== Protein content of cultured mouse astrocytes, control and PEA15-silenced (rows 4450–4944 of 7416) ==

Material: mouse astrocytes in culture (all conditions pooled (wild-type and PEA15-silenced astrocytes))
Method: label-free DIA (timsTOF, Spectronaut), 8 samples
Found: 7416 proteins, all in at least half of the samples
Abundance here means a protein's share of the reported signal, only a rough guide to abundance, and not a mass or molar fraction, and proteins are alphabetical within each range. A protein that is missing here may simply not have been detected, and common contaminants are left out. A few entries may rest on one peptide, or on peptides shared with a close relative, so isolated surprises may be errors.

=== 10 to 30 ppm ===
Abca8b
Abcb1b
Abcb9
Abcd4
Abcf3
Abhd10
Abi2
Acy3
Acyp2
Adat2
Aga
Akt3
Aldh16a1
Aldh1b1
Alkbh6
Anapc2
Anapc7
Ankrd13a
Antxr2
Ap5z1
Apbb2
Arfgap2
Arfrp1
Arhgap29
Arhgef25
Arid2
Arl6
Arln
Armcx2
Asb3
Atg16l1
Atp9a
Bag1
Bbs1
Bbs2
Bcap31
Bccip
Bloc1s1
Bloc1s4
C3ar1
Cachd1
Camkk2
Casp12
Casp7
Castor1
Castor2
Cbr2
Cc2d1b
Ccdc167
Ccdc186
Ccdc39
Cd1d1
Cd200
Cdc34
Cdk5rap2
Cdk6
Cebpz
Celsr2
Cemip2
Cfap52
Chmp3
Churc1
Ciapin1
Cnot6l
Col6a1
Commd1
Coq4
Coq5
Crabp1
Crlf3
Csmd1
Csnk1g3
Ctbp2
Ctr9
Cyb5d2
Cyth3
Dab1
Daglb
Dcaf1
Dck
Ddhd1
Ddrgk1
Dennd10
Dennd5a
Dgcr8
Dguok
Diaph3
Dicer1
Dido1
Dis3
Dis3l
Dmxl1
Dmxl2
Dnajb13
Dnajb14
Dnajc5
Dock4
Dock5
Dph1
Dph2
Dpy30
Dtnb
Dtx3
Dtymk
Dync2i2
Ecm1
Eef2k
Efcab14
Eif1
Elapor2
Eloa
Elp2
Eno3
Entpd6
Eogt
Evi5
Exosc3
F3
F8a1
Fabp4
Fam20b
Fam234b
Fbxo3
Fcgrt
Fdx2
Fgf1
Fkbp11
Ftsj3
Fuz
G6pc3
Gabarap
Gale
Gcat
Gdap1l1
Gemin8
Ggps1
Ggt7
Git2
Glb1l2
Gmfg
Gorasp1
Gpkow
Gpr180
Gpr84
Gramd1b
Gramd4
Gtpbp4
Hars2
Haus1
Hddc2
Hdhd3
Heatr5a
Hexd
Hfe
Hid1
Hmgcr
Hpf1
Hps6
Hsd3b7
Hykk
Hypk
Iap
Ift22
Igf2bp1
Igsf8
Inip
Ints1
Ints15
Ints2
Ints3
Ints9
Ip6k1
Iqcb1
Irf2bp2
Irgq
Itgal
Itgb8
Itm2b
Jam3
Jcad
Jmjd6
Jmjd7
Katna1
Kcnab2
Kctd1
Kdm3a
Kdm5a
Khk
Kif21a
Kifap3
Klhdc4
Klhl42
Kti12
L2hgdh
Lars2
Lbr
Lias
Lpin3
Lrch2
Lrp6
Lrrc41
Lsm1
Lyrm4
Mad1l1
Man1a1
Maob
Map2k7
Mapkapk2
Mapre2
Mboat7
Mcam
Mcur1
Meis2/Meis1
Mettl13
Mex3c
Mfsd12
Mid1ip1
Mindy2
Mix23
Mks1
Mlst8
Morf4l1
Morf4l2
Mrpl28
Mrpl32
Mrpl44
Mrpl55
Mrpl57
Mrps11
Mrps31
Mrps35
Mrps5
Mrto4
Mtatp6
Mtnd1
Mycbp2
N4bp1
Naa15
Naa25
Naa35
Nacc1
Nacc2
Nagpa
Naip2
Nat2
Natd1
Ncbp3
Nckap1l
Ncor1
Ndc1
Ndc80
Ndufaf7
Nek1
Nfkb1
Nhlrc3
Nid2
Nle1
Nme4
Nmral1
Nmrk1
Nol3
Notch2
Nprl2
Nprl3
Nr2c1
Nr2e1
Nrbp1
Nrcam
Nrp1
Nsun4
Nsun6
Nsun7
Nudcd1
Nudcd3
Nup210
Nup37
Ociad1
Olfm2
Os9
P3h2
Pafah2
Pam16
Pank3
Parn
Parp12
Parp2
Pbk
Pcnt
Pcnx3
Pde1b
Pdlim3
Pes1
Pex11b
Pex5
Phc2
Phka1
Phka2
Pigq
Plcd3
Plekhg2
Plekhg5
Pnpla7
Pofut1
Polr2e
Polr2f
Pomgnt2
Pomt1
Ppif
Ppm1h
Ppp1r10
Ppp1r13l
Ppp1r14c
Ppp1r18
Prepl
Prune2
Ptp4a2
Ptrh1
Pts
Pum1
Pus10
Pusl1
Pwp1
Pyurf
Q0VG49 Uncharacterized protein C15orf61 homolog
Qtrt2
Rab4a
Rabep1
Rabl2
Rad1
Raf1
Rasal3
Raver1
Rb1cc1
Rbbp5
Rbm19
Rbm22
Rbm27
Rbm42
Rbm5
Rbpj
Rbx1
Rcbtb1
Rcl1
Rcor1
Reep1
Reep6
Rfc4
Rflnb
Rint1
Ripk3
Rlig1
Rmnd5a
Rnaseh2a
Rnf170
Rnf180
Rnf31
Rnf40
Rogdi
Ropn1l
Rpap1
Rpl34
Rreb1
Sacs
Sall2
Sash1
Sash3
Sbf2
Scap
Sco2
Scrn2
Sec14l2
Sec22a
Sel1l
Sema6d
Septin3
Setd1a
Sf3b5
Sfr1
Sfxn2
Sgk3
Sh3bp5l
Shank2
Shc1
Shkbp1
Shprh
Sirt4
Slc15a4
Slc22a23
Slc25a17
Slc33a1
Slc6a1
Slc7a2
Slfn9
Smarcb1
Smcr8
Smpdl3b
Snrpb2
Sowahc
Spata6
Spats2l
Spc25
Spg11
Spryd4
Spryd7
Spsb2
Sra1
Srgap1
Srpk1
Srsf6
Ssbp1
Steap3
Stk39
Stoml1
Strbp
Stx1b
Svil
Synrg
Taf10
Taf5l
Taf6l
Tanc1
Tapt1
Tbc1d10a
Tbc1d10b
Tbc1d17
Tbc1d2b
Tbk1
Tcea3
Tcp11l2
Telo2
Tex264
Tgfbrap1
Timm21
Timm8b
Timp2
Tle5
Tmcc1
Tmcc3
Tmem11
Tmem245
Tmem67
Tmub2
Toe1
Tox4
Tpcn2
Tprg1l
Tpst1
Tradd
Trim12a
Trim35
Trio
Trmt2a
Ttc9c
Ttyh3
Tusc1
Tut7
Txndc16
Ube2b
Ube2c
Ubl3
Ubr1
Ubr2
Ubxn6
Unc93b1
Uprt
Usp10
Usp25
Usp53
Vav2
Vhl
Vrk1
Was
Wdfy2
Wdr20
Wdr33
Wdr41
Wdr55
Wipf2
Xpo4
Xpo7
Xpr1
Yif1a
Yif1b
Ypel5
Ythdf2
Yy1
Zc3h11a
Zc3h4
Zcchc9
Zfpl1
Zfyve21
Zmat3
Znf385a
Znf827
Zng1